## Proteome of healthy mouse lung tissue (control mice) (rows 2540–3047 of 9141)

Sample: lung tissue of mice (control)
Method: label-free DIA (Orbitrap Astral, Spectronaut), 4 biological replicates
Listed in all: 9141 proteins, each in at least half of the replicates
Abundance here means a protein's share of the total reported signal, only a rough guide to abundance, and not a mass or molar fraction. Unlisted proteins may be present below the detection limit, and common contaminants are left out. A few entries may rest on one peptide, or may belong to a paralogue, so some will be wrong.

Rank	Gene	Accession	Amount (ppm)
2540	Rnps1	Q99M28	62
2541	Ndufb8	Q9D6J5	62
2542	Pkp4	Q68FH0	62
2543	Tor3a	Q9ER38	62
2544	Prkag1	O54950	62
2545	Dock8	Q8C147	62
2546	Ntn4	Q9JI33	62
2547	Ndufa11	Q9D8B4	62
2548	Cyth3	O08967	62
2549	Ptbp3	Q8BHD7	62
2550	Rassf1	Q99MK9	62
2551	Cox7a1	P56392	62
2552	Smap2	Q7TN29	62
2553	Bcas2	Q9D287	61
2554	Smtnl2	Q8CI12	61
2555	Itgb5	O70309	61
2556	Ankfy1	Q810B6	61
2557	Usp47	Q8BY87	61
2558	Ppp5c	Q60676	61
2559	Abcg2	Q7TMS5	61
2560	Mybphl	Q5FW53	61
2561	Lnpk	Q7TQ95	61
2562	Brox	Q8K2Q7	61
2563	Mybpc3	O70468	61
2564	Gcsh	Q91WK5	61
2565	Cdc42se2	Q8BGH7	61
2566	Nop58	Q6DFW4	61
2567	Ankrd44	B2RXR6	61
2568	Acsm1	Q91VA0	61
2569	Lama2	Q60675	61
2570	Hsd17b8	P50171	61
2571	Pyhin1	Q8BV49	61
2572	Inpp5a	Q7TNC9	61
2573	Wdr26	Q8C6G8	61
2574	Coro2b	Q8BH44	61
2575	Stx8	O88983	61
2576	Dctn3	Q9Z0Y1	61
2577	Prkd2	Q8BZ03	61
2578	Nup54	Q8BTS4	61
2579	Dnaja4	Q9JMC3	61
2580	Ndufb2	Q9CPU2	61
2581	Prrc2a	Q7TSC1	61
2582	Rnf213	E9Q555	61
2583	Sec23ip	Q6NZC7	61
2584	Edf1	Q9JMG1	61
2585	Dnajb11	Q99KV1	60
2586	Vps18	Q8R307	60
2587	Rfesd	Q8K2P6	60
2588	Lztfl1	Q9JHQ5	60
2589	Pfkfb4	Q6DTY7	60
2590	Rps6ka1	P18653	60
2591	Pts	Q9R1Z7	60
2592	Vps16	Q920Q4	60
2593	Sh3glb1	Q9JK48	60
2594	H2-Q10	P01898	60
2595	Cpm	Q80V42	60
2596	Fmnl3	Q6ZPF4	60
2597	Commd10	Q8JZY2	60
2598	Tuba1c	P68373	60
2599	Caskin2	Q8VHK1	60
2600	Tmem247	Q497K7	60
2601	Psme4	Q5SSW2	60
2602	Lsm7	Q9CQQ8	60
2603	Arhgef15	Q5FWH6	60
2604	Stub1	Q9WUD1	60
2605	Lrrfip2	Q91WK0	60
2606	Wdfy4	E9Q2M9	60
2607	Pvalb	P32848	60
2608	Csnk2b	P67871	60
2609	Mob2	Q8VI63	60
2610	Pik3r4	Q8VD65	60
2611	Tango2	P54797	60
2612	Cttnbp2nl	Q99LJ0	60
2613	Rfk	Q8CFV9	60
2614	Gipc2	Q9Z2H7	60
2615	Gnpda2	Q9CRC9	60
2616	Gfpt1	P47856	60
2617	Ryr2	E9Q401	60
2618	Nsdhl	Q9R1J0	59
2619	Lamb3	Q61087	59
2620	Pde3a	Q9Z0X4	59
2621	Snta1	Q61234	59
2622	Eif4g3	Q80XI3	59
2623	Asap2	Q7SIG6	59
2624	Adamtsl2	Q7TSK7	59
2625	Mtx1	P47802	59
2626	Cfd	P03953	59
2627	Plekho2	Q8K124	59
2628	Cdc16	Q8R349	59
2629	Srd5a3	Q9WUP4	59
2630	Ilvbl	Q8BU33	59
2631	Abcf2	Q99LE6	59
2632	Tmod2	Q9JKK7	59
2633	Mpp2	Q9WV34	59
2634	Sgpl1	Q8R0X7	59
2635	Arr3	Q9EQP6	59
2636	Galnt2	Q6PB93	59
2637	Wnk1	P83741	59
2638	Hook3	Q8BUK6	59
2639	Sltm	Q8CH25	59
2640	Tprg1l	Q9DBS2	59
2641	Ufl1	Q8CCJ3	59
2642	Cdc23	Q8BGZ4	59
2643	Phpt1	Q9DAK9	59
2644	Ada	P03958	59
2645	Ptprf	A2A8L5	59
2646	Sec13	Q9D1M0	59
2647	Ube3a	O08759	59
2648	Cpn2	Q9DBB9	59
2649	Tek	Q02858	59
2650	Cops7a	Q9CZ04	59
2651	Specc1l	Q2KN98	59
2652	Trappc4	Q9ES56	59
2653	Armc8	Q9DBR3	59
2654	Rraga	Q80X95	58
2655	Vcam1	P29533	58
2656	Ccdc146	E9Q9F7	58
2657	Exoc8	Q6PGF7	58
2658	Pag1	Q3U1F9	58
2659	Pld3	O35405	58
2660	Emd	O08579	58
2661	Pdcd4	Q61823	58
2662	Ap3m1	Q9JKC8	58
2663	Clasp1	Q80TV8	58
2664	Dnajc10	Q9DC23	58
2665	Cracr2a	Q3UP38	58
2666	Serinc3	Q9QZI9	58
2667	Birc6	O88738	58
2668	Swap70	Q6A028	58
2669	Coa3	Q9D2R6	58
2670	Fam98b	Q80VD1	58
2671	Rap2c	Q8BU31	58
2672	Kpna6	O35345	58
2673	Prg2	Q61878	58
2674	Oga	Q9EQQ9	58
2675	Nck2	O55033	58
2676	Snw1	Q9CSN1	58
2677	Hs1bp3	Q3TC93	58
2678	Crym	O54983	58
2679	Vamp2	P63044	58
2680	Ctdspl	P58465	58
2681	Cyba	Q61462	58
2682	Raver1	Q9CW46	58
2683	Syne2	Q6ZWQ0	58
2684	Ncln	Q8VCM8	58
2685	Nme3	Q9WV85	58
2686	Hdac2	P70288	58
2687	Acp6	Q8BP40	57
2688	Itsn2	Q9Z0R6	57
2689	Rabif	Q91X96	57
2690	Tmlhe	Q91ZE0	57
2691	Dnajc9	Q91WN1	57
2692	Cryz	P47199	57
2693	Cul1	Q9WTX6	57
2694	Mxra8	Q9DBV4	57
2695	Ermp1	Q3UVK0	57
2696	Memo1	Q91VH6	57
2697	Sms	P97355	57
2698	Gphn	Q8BUV3	57
2699	Stxbp6	Q8R3T5	57
2700	Cd151	O35566	57
2701	Srp68	Q8BMA6	57
2702	Polr2a	P08775	57
2703	Fxr1	Q61584	57
2704	Mark3	Q03141	57
2705	Ube2z	Q3UE37	57
2706	Pitrm1	Q8K411	57
2707	Itgam	P05555	57
2708	Fhip2a	Q8CDM8	57
2709	Myoz2	Q9JJW5	57
2710	Amph	Q7TQF7	57
2711	Cyb5r1	Q9DB73	57
2712	Tp53bp2	Q8CG79	57
2713	Wdr19	Q3UGF1	57
2714	Galm	Q8K157	57
2715	Smarca2	Q6DIC0	57
2716	Srsf5	O35326	56
2717	Tapbpl	Q8VD31	56
2718	Sart3	Q9JLI8	56
2719	Tmx2	Q9D710	56
2720	Btd	Q8CIF4	56
2721	Tor1b	Q9ER41	56
2722	Lgals9	O08573	56
2723	Smim7	Q5RKS2	56
2724	Gnl1	P36916	56
2725	Mmp9	P41245	56
2726	Pld4	Q8BG07	56
2727	Rexo2	Q9D8S4	56
2728	Tktl2	Q9D4D4	56
2729	Arsb	P50429	56
2730	Cmbl	Q8R1G2	56
2731	Ipo4	Q8VI75	56
2732	Ktn1	Q61595	56
2733	Clcc1	Q99LI2	56
2734	Gng10	Q9CXP8	56
2735	Ap1m2	Q9WVP1	56
2736	Coasy	Q9DBL7	56
2737	Plin3	Q9DBG5	56
2738	Herc2	Q4U2R1	56
2739	Ptp4a2	O70274	56
2740	Vps51	Q3UVL4	56
2741	App	P12023	56
2742	Tacc1	Q6Y685	56
2743	Cpsf1	Q9EPU4	56
2744	Pcyox1l	Q8C7K6	56
2745	Enoph1	Q8BGB7	56
2746	Glrx5	Q80Y14	56
2747	Cdk9	Q99J95	56
2748	Nox1	Q8CIZ9	56
2749	Csrp3	P50462	56
2750	Rhob	P62746	56
2751	P01647	P01647	55
2752	Dpp7	Q9ET22	55
2753	Ggt1	Q60928	55
2754	Mpi	Q924M7	55
2755	Stoml2	Q99JB2	55
2756	Prkar2b	P31324	55
2757	Mavs	Q8VCF0	55
2758	Nlrx1	Q3TL44	55
2759	Bpifb1	Q61114	55
2760	Dop1b	Q3UHQ6	55
2761	Ptprb	B2RU80	55
2762	Gtf2i	Q9ESZ8	55
2763	Smtn	Q921U8	55
2764	Tut7	Q5BLK4	55
2765	Faah	O08914	55
2766	Ces1f	Q91WU0	55
2767	Glyr1	Q922P9	55
2768	Phldb2	Q8K1N2	55
2769	Tprkb	Q8QZZ7	55
2770	Osbpl8	B9EJ86	55
2771	Sccpdh	Q8R127	55
2772	Wdr37	Q8CBE3	55
2773	Exoc6b	A6H5Z3	55
2774	Cdv3	Q4VAA2	55
2775	Ddx46	Q569Z5	54
2776	Stk38	Q91VJ4	54
2777	Npr3	P70180	54
2778	Nasp	Q99MD9	54
2779	Tbcd	Q8BYA0	54
2780	Rbms1	Q91W59	54
2781	Lancl1	O89112	54
2782	Rps29	P62274	54
2783	Uba3	Q8C878	54
2784	Igf2r	Q07113	54
2785	Renbp	P82343	54
2786	Dpy30	Q99LT0	54
2787	Pxk	Q8BX57	54
2788	Pex14	Q9R0A0	54
2789	Rasa3	Q60790	54
2790	Atg5	Q99J83	54
2791	Tm9sf1	Q9DBU0	54
2792	Dcaf8	Q8N7N5	54
2793	Gspt1	Q8R050	54
2794	Lyz1	P17897	54
2795	Pigs	Q6PD26	54
2796	Lrrc47	Q505F5	54
2797	Lmtk3	Q5XJV6	54
2798	Rasa4	Q6PFQ7	54
2799	Ufc1	Q9CR09	54
2800	Grn	P28798	54
2801	Asb6	Q91ZU1	54
2802	Ipo9	Q91YE6	54
2803	Cdk5rap3	Q99LM2	54
2804	Pip4k2c	Q91XU3	54
2805	Ubxn4	Q8VCH8	54
2806	Pnkp	Q9JLV6	54
2807	Fam114a2	Q8VE88	54
2808	Vps26c	O35075	54
2809	Wdr13	Q91V09	54
2810	Nploc4	P60670	54
2811	Tsg101	Q61187	54
2812	Tomm34	Q9CYG7	54
2813	Krtcap2	Q5RL79	54
2814	Tmbim6	Q9D2C7	54
2815	Ints3	Q7TPD0	54
2816	Pcnx4	Q3UVY5	53
2817	Vps28	Q9D1C8	53
2818	Myom1	Q62234	53
2819	Cdk6	Q64261	53
2820	Wdr91	Q7TMQ7	53
2821	Pycr2	Q922Q4	53
2822	Naa25	Q8BWZ3	53
2823	Rtkn2	Q14B46	53
2824	Nudt3	Q9JI46	53
2825	Mical1	Q8VDP3	53
2826	Dhx30	Q99PU8	53
2827	Pttg1ip	Q8R143	53
2828	Plxna1	P70206	53
2829	Snap29	Q9ERB0	53
2830	Mrpl12	Q9DB15	53
2831	Prpf4	Q9DAW6	53
2832	Pias2	Q8C5D8	53
2833	Ptprg	Q05909	53
2834	Eif1ax	Q8BMJ3	53
2835	Pygl	Q9ET01	53
2836	Steap3	Q8CI59	53
2837	Cpsf7	Q8BTV2	53
2838	Rbm25	B2RY56	53
2839	Hspb8	Q9JK92	53
2840	Pycard	Q9EPB4	52
2841	Nr3c1	P06537	52
2842	Nova2	A0A1W2P872	52
2843	Oxsm	Q9D404	52
2844	Nexn	Q7TPW1	52
2845	Sec62	Q8BU14	52
2846	Fcho2	Q3UQN2	52
2847	Dnajc11	Q5U458	52
2848	Tubal3	Q3UX10	52
2849	Clasp2	Q8BRT1	52
2850	Mthfd1l	Q3V3R1	52
2851	Papss2	O88428	52
2852	Bcap29	Q61334	52
2853	Q6PIU9	Q6PIU9	52
2854	Rmdn2	Q8BSE0	52
2855	Polr2b	Q8CFI7	52
2856	Kdsr	Q6GV12	52
2857	Fanca	Q9JL70	52
2858	Trip12	G5E870	52
2859	Bin2	D3Z6Q9	52
2860	Rabggta	Q9JHK4	52
2861	Tomm6	Q9CQN3	52
2862	Rusf1	Q91W34	52
2863	Itpr3	P70227	52
2864	Nrm	Q8VC65	52
2865	Slc6a14	Q9JMA9	52
2866	Tcn2	O88968	52
2867	C9	P06683	52
2868	Agpat4	Q8K4X7	52
2869	Drap1	Q9D6N5	52
2870	Fkbp15	Q6P9Q6	52
2871	Man2b1	O09159	52
2872	Fdx1	P46656	52
2873	Pelo	Q80X73	52
2874	Cd99	Q8VCN6	52
2875	Fam136a	Q9CR98	52
2876	Emc3	Q99KI3	52
2877	Dusp23	Q6NT99	52
2878	Dab2ip	Q3UHC7	51
2879	Map1b	P14873	51
2880	Gga1	Q8R0H9	51
2881	Erbb2	P70424	51
2882	Ppp4c	P97470	51
2883	Ptpre	P49446	51
2884	Dennd4c	A6H8H2	51
2885	Stx16	Q8BVI5	51
2886	Ndst2	P52850	51
2887	Ubtf	P25976	51
2888	Mtm1	Q9Z2C5	51
2889	Iscu	Q9D7P6	51
2890	H2-T23	P06339	51
2891	Commd9	Q8K2Q0	51
2892	Rap1gds1	E9Q912	51
2893	Rcn3	Q8BH97	51
2894	P04945	P04945	51
2895	Rbmx	Q9WV02	51
2896	Gk	Q64516	51
2897	Hexa	P29416	51
2898	Uchl1	Q9R0P9	51
2899	Tmem123	Q91Z22	51
2900	Rabl6	Q5U3K5	51
2901	Pycr3	Q9DCC4	51
2902	Cobll1	Q3UMF0	51
2903	Cnpy3	Q9DAU1	51
2904	Bst1	Q64277	51
2905	Chpt1	Q8C025	51
2906	Pla2g15	Q8VEB4	50
2907	Clip2	Q9Z0H8	50
2908	Reck	Q9Z0J1	50
2909	Slc9a6	A1L3P4	50
2910	Il6st	Q00560	50
2911	Suox	Q8R086	50
2912	Usp19	Q3UJD6	50
2913	Arid1a	A2BH40	50
2914	Pdp1	Q3UV70	50
2915	Agps	Q8C0I1	50
2916	Get4	Q9D1H7	50
2917	Cdk5rap2	Q8K389	50
2918	Abr	Q5SSL4	50
2919	Dynlt3	P56387	50
2920	Kdm1a	Q6ZQ88	50
2921	Acvrl1	Q61288	50
2922	Ramp2	Q9WUP0	50
2923	Nup160	Q9Z0W3	50
2924	Anapc2	Q8BZQ7	50
2925	Usp25	P57080	50
2926	Spata18	Q0P557	50
2927	Emc2	Q9CRD2	50
2928	Edc4	Q3UJB9	50
2929	Hycc1	Q6P9N1	50
2930	U2surp	Q6NV83	50
2931	Mapkapk2	P49138	50
2932	Eogt	Q8BYW9	50
2933	Srpra	Q9DBG7	50
2934	Gabarapl1	Q8R3R8	50
2935	Arid1b	E9Q4N7	49
2936	Trappc11	B2RXC1	49
2937	Prpf6	Q91YR7	49
2938	Erc1	Q99MI1	49
2939	Tbc1d10b	Q8BHL3	49
2940	Rab27a	Q9ERI2	49
2941	Papss1	Q60967	49
2942	Efl1	Q8C0D5	49
2943	Rbx1	P62878	49
2944	Cert1	Q9EQG9	49
2945	Nudt2	P56380	49
2946	Spty2d1	Q68FG3	49
2947	Rac3	P60764	49
2948	Cybc1	Q3TYS2	49
2949	Etfrf1	Q91V16	49
2950	Naa50	Q6PGB6	49
2951	Efnb2	P52800	49
2952	Stx11	Q9D3G5	49
2953	Serpina6	Q06770	49
2954	Mrps34	Q9JIK9	49
2955	Plbd1	Q8VCI0	49
2956	Atg4b	Q8BGE6	49
2957	Plekhf2	Q91WB4	49
2958	Eif4e3	Q9DBB5	49
2959	Rnmt	Q9D0L8	49
2960	Fip1l1	Q9D824	49
2961	Glipr2	Q9CYL5	49
2962	Abcc3	B2RX12	49
2963	Lmf2	Q8C3X8	49
2964	Epcam	Q99JW5	49
2965	Sf3a2	Q62203	49
2966	Wdr11	Q8K1X1	49
2967	Sdr39u1	Q5M8N4	49
2968	Prpf38b	Q80SY5	49
2969	Lsm12	Q9D0R8	49
2970	Ifih1	Q8R5F7	49
2971	Armc1	Q9D7A8	49
2972	Src	P05480	49
2973	Sash1	P59808	48
2974	Pgm2l1	Q8CAA7	48
2975	Ptges2	Q8BWM0	48
2976	Ube4a	E9Q735	48
2977	Bag1	Q60739	48
2978	Nelfb	Q8C4Y3	48
2979	Trappc2l	Q9JME7	48
2980	Rilpl2	Q99LE1	48
2981	Ppp1r9b	Q6R891	48
2982	Psmg1	Q9JK23	48
2983	Plod1	Q9R0E2	48
2984	Dynlrb2	Q9DAJ5	48
2985	Rer1	Q9CQU3	48
2986	Nostrin	Q6WKZ7	48
2987	Dapk3	O54784	48
2988	Chst2	Q80WV3	48
2989	Skic3	F8VPK0	48
2990	Arhgap45	Q3TBD2	48
2991	Afap1	Q80YS6	48
2992	Uchl3	Q9JKB1	48
2993	Sympk	Q80X82	48
2994	Nup88	Q8CEC0	48
2995	Stk4	Q9JI11	48
2996	Eny2	Q9JIX0	48
2997	Gpc4	P51655	48
2998	Palmd	Q9JHU2	48
2999	Fcgrt	Q61559	48
3000	Ttn	A2ASS6	48
3001	Mxra7	Q9CZH7	48
3002	Rad23a	P54726	48
3003	Creld1	Q91XD7	48
3004	Gpm6b	P35803	48
3005	Rela	Q04207	48
3006	Apobec2	Q9WV35	48
3007	Sphk1	Q8CI15	48
3008	Ctdp1	Q7TSG2	48
3009	Arl6ip1	Q9JKW0	48
3010	Slmap	Q3URD3	48
3011	Washc1	Q8VDD8	48
3012	Timm8a1	Q9WVA2	48
3013	Pam	P97467	48
3014	Htatip2	Q9Z2G9	47
3015	Clec3b	P43025	47
3016	Rpl36a	P83882	47
3017	Srsf9	Q9D0B0	47
3018	Csrp2	P97314	47
3019	Tfb1m	Q8JZM0	47
3020	Akr1e2	Q9DCT1	47
3021	Chia	Q91XA9	47
3022	Pin1	Q9QUR7	47
3023	Asrgl1	Q8C0M9	47
3024	Retreg3	Q9CQV4	47
3025	Xab2	Q9DCD2	47
3026	Galc	P54818	47
3027	Col5a1	O88207	47
3028	Gfm1	Q8K0D5	47
3029	Dmtn	Q9WV69	47
3030	Rab9a	Q9R0M6	47
3031	Slain2	Q8CI08	47
3032	Ralgapb	Q8BQZ4	47
3033	Caprin1	Q60865	47
3034	Phldb1	Q6PDH0	47
3035	Orm2	P07361	47
3036	Fbxo6	Q9QZN4	47
3037	Wdr77	Q99J09	47
3038	Kgd4	Q9CQX8	47
3039	Q8C3W1	Q8C3W1	47
3040	Supt4h1a	P63271	47
3041	Nrbp2	Q91V36	47
3042	Copg2	Q9QXK3	47
3043	Lrrfip1	Q3UZ39	47
3044	Atp13a1	Q9EPE9	47
3045	Lypla2	Q9WTL7	47
3046	Micos13	Q8R404	47
3047	Exoc3	Q6KAR6	47